**Golgin subfamily A member 7B (GOLGA7B), Mus musculus**

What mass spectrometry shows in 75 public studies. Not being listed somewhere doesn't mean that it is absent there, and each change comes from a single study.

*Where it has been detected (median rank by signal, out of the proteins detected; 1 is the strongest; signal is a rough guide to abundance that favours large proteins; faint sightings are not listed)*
* cortex [no. 2100 of 6700 (1 study)]
* dentate gyrus [no. 1600 of 3800 (2 studies, 1400 to 1900)]
* cerebellum [no. 2500 of 7000 (2 studies, 2300 to 2800)]
* hypothalamus [no. 2500 of 6300 (5 studies, 2500 to 3000)]
* primary neurons [no. 3400 of 9200 (1 study)]
* hippocampus [no. 2800 of 5900 (16 studies, middle half 2300 to 3700)]
* hippocampal neurons [no. 3200 of 7300 (2 studies, 2700 to 3700)]
* olfactory bulb [no. 2400 of 3600 (1 study)]
* brain [no. 3100 of 6000 (23 studies, middle half 2700 to 3900)]
* thalamus [no. 3800 of 8800 (1 study)]
* cerebral cortex [no. 3500 of 6800 (6 studies, 1200 to 4100)]
* cortical neurons [no. 3500 of 6500 (4 studies, 1700 to 4400)]
* prefrontal cortex [no. 3400 of 5600 (2 studies, 3200 to 3600)]
* striatum [no. 4000 of 6700 (4 studies, 3200 to 5200)]
* sciatic nerve [no. 4700 of 6800 (2 studies, 4400 to 4900)]
* hippocampal graft (Homo sapiens with Mus musculus) [no. 5200 of 7600 (1 study)]
* retina [no. 5400 of 7700 (1 study)]

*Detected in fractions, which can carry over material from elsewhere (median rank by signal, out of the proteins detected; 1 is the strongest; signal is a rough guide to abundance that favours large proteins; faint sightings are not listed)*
* hippocampus, synaptosomes [no. 1800 of 6600 (2 studies, 1300 to 2300)]
* cerebral cortex, synaptosomes [no. 2000 of 8100 (1 study)]

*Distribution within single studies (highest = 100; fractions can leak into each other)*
* brain 100, liver 10, kidney 7
* dorsal spinal cord 100, sciatic nerve 42, dorsal root ganglion 19

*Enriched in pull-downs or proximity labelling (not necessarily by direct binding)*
* PSD95-TurboID in stratum oriens vs control TurboID [biotinylated proteins captured from hippocampal CA1 of mice]: 2.7-fold (n=4)
* PSD95-TurboID in stratum radiatum vs control TurboID [biotinylated proteins captured from hippocampal CA1 of mice]: 2.9-fold (n=4)

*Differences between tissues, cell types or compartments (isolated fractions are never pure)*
* brain capillary fraction vs whole brain lysate [Mus musculus]: quantified only in whole brain (n=4)
* dorsal spinal cord vs dorsal root ganglia [Mus musculus]: 4.9-fold higher (n=6)
* cranial vs spinal motor neurons, both untreated at 0 h [Mus musculus]: 1.6-fold higher (n=2)
* kidney vs brain [Mus musculus]: 14-fold lower (n=2)
* liver vs brain [Mus musculus]: 10-fold lower (n=2)

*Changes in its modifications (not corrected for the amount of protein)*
* S16 phosphorylation (Q9D428): TrkC D240A;D242A knock-in vs wild type [cortex of 4-6 week-old mice]: 1.3-fold lower (n=4)